# Os01g0283100 (Os01g0283100 protein) in Oryza sativa

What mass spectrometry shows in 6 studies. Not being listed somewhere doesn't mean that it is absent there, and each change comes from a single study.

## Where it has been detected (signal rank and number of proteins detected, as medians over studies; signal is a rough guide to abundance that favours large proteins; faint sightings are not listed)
  shoot (Oryza sativa with Rhizoctonia solani); rank 720 of 4300 (1 study)
  shoot; rank 740 of 4300 (1 study)
  seed; rank 1200 of 6000 (1 study)
  cultured cells; rank 690 of 1900 (1 study)
  leaf; rank 1800 of 7500 (3 studies, 690 to 2800)
  seedling; rank 1400 of 4200 (1 study)

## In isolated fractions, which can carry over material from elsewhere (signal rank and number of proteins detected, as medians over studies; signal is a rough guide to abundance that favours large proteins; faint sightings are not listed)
  shoot, extracellular vesicles (Oryza sativa with Rhizoctonia solani); rank 430 of 3300 (1 study)
  shoot, extracellular vesicles; rank 600 of 3900 (1 study)

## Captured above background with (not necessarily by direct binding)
  pull-downs from native extracts of 2-week-old rice seedlings | pull-down from GPX1-overexpressing line vs wild type | 3× (n=3)

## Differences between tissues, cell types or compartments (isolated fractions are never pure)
  Oryza sativa | seed vs leaf | 1.6× lower (n=3)